**N-Acetylserotonin**

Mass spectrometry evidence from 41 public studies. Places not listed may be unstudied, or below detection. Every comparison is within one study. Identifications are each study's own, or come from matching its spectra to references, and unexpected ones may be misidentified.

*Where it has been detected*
feces (Homo sapiens) [4 studies]
blood serum (Homo sapiens) [2 studies]
urine (Homo sapiens) [2 studies]
blood plasma (Mus musculus) [2 studies]
liver (Mus musculus) [2 studies]
blood serum (Mus musculus) [2 studies]
feces (Mus musculus) [2 studies]
eggs (Aedes albopictus) [1 study]
blood serum (Canis lupus familiaris) [1 study]
milk (Capra hircus) [1 study]
head (Drosophila melanogaster) [1 study]
fruit (Eriobotrya japonica) [1 study]
blood plasma (Homo sapiens) [1 study]
amniotic fluid (Homo sapiens) [1 study]
HEK293T cells (Homo sapiens) [1 study]
neural progenitor cells (Homo sapiens) [1 study]
iPSC-derived forebrain excitatory neurons (Homo sapiens) [1 study]
143B cells (Homo sapiens) [1 study]
143B cells (Homo sapiens with Saccharomyces cerevisiae) [1 study]
pupa (Megachile rotundata) [1 study]
bone marrow (Mus musculus) [1 study]
hypothalamus (Mus musculus) [1 study]
nucleus accumbens (Mus musculus) [1 study]
urine (Mus musculus) [1 study]
urine (Mus musculus with Bacteroides thetaiotaomicron with Collinsella aerofaciens with Eubacterium rectale with Parabacteroides distasonis with Edwardsiella tarda) [1 study]
urine (Mus musculus with Bacteroides thetaiotaomicron with Collinsella aerofaciens with Eubacterium rectale with Parabacteroides distasonis with Edwardsiella tarda with Clostridium sporogenes) [1 study]
lung (Mus musculus) [1 study]
cecal contents (Mus musculus) [1 study]
extensor digitorum longus muscle (Mus musculus) [1 study]
soleus muscle (Mus musculus) [1 study]
lung tumor-derived cell lines (Mus musculus) [1 study]
CD8+ T cells (Mus musculus) [1 study]
blood serum (Rattus norvegicus) [1 study]
heart (Rattus norvegicus) [1 study]
kidney (Rattus norvegicus) [1 study]
colon (Rattus norvegicus) [1 study]
spleen (Rattus norvegicus) [1 study]
lung (Rattus norvegicus) [1 study]
white adipose tissue (Rattus norvegicus) [1 study]
vena cava (Rattus norvegicus) [1 study]
flag leaf (Triticum aestivum) [1 study]
stromatolite mat (microbial community) [1 study]
small intestine lumen (microbial community with Homo sapiens) [1 study]
stool (microbial community with Homo sapiens) [1 study]

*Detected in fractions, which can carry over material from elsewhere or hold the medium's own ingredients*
Caco-2 cells, culture medium (Homo sapiens) [1 study]

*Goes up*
conventional microbiota vs germ-free [cecal contents of adult male Swiss Webster mice]: 9.1-fold (n=3)
conventional microbiota vs germ-free [feces of adult male Swiss Webster mice]: 20-fold (n=3)
high temperature vs control temperature, 7 days [flag leaves of bread wheat cultivar Sonalika]: 3.5-fold (n=6)
glial Ak1 knockdown vs control [heads of adult Drosophila melanogaster]: 3.6-fold (n=3)
glial Ak1 knockdown vs no knockdown, both with neuronal alpha-synuclein [heads of adult Drosophila melanogaster]: 2.1-fold (n=3)
high-fat diet with 1.5% BHA vs high-fat diet alone [liver of adult male and female C57BL/6J mice]: 1.5-fold (n=14)
red-eye pupae vs prepupae [whole pupae of the alfalfa leafcutting bee Megachile rotundata]: 3.5-fold (n=20)

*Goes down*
antimycin and myxothiazol (24 h) vs ethanol vehicle, in wild-type cells [human 143B osteosarcoma cells]: 3.1-fold (n=3)
G6pd knockout vs G6pd control [activated splenic naive CD8+ T cells from male C57BL/6J mice, cultured with anti-CD3, anti-CD28 and IL-2 for 24 h]: 19-fold (n=3)
colorectal cancer vs healthy controls [human feces]: 2.1-fold (n=30)
high temperature vs control temperature, 7 days [flag leaves of stay-green bread wheat genotype]: 1.6-fold (n=6)
fragile X syndrome vs isogenic control [human iPSC-derived forebrain excitatory neurons after 4 weeks of maturation]: 12-fold (n=3)
high-fat diet vs chow diet [liver of adult male C57BL/6 mice]: 2.5-fold (n=4)